glmU Bifunctional protein GlmU in Bordetella pertussis [Q7VT27]

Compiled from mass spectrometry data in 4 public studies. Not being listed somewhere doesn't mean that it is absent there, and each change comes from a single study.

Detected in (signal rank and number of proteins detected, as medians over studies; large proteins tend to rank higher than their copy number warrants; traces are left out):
- cultured cells; rank 150 of 1500 (4 studies, 130 to 280)

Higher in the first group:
- Bordetella pertussis Tohama I cells grown in Stainer-Scholte medium; 50 mM MgSO4 modulating conditions vs non-modulating conditions, in wild type: 1.9x (n=5)

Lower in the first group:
- Bordetella pertussis Tohama I cultured in Steiner-Scholte medium; hfq deletion vs wild type, both in iron-depleted medium: 1.6x (n=4)
- Bordetella pertussis Tohama I cultured in Steiner-Scholte medium; iron-depleted vs iron-replete medium, hfq mutant: 2x (n=4)
- TCA-precipitated culture supernatant of Bordetella pertussis Tohama I grown in Stainer-Scholte medium; JN1 rplN 5'-UTR mutant vs wild type: 1.8x (n=3)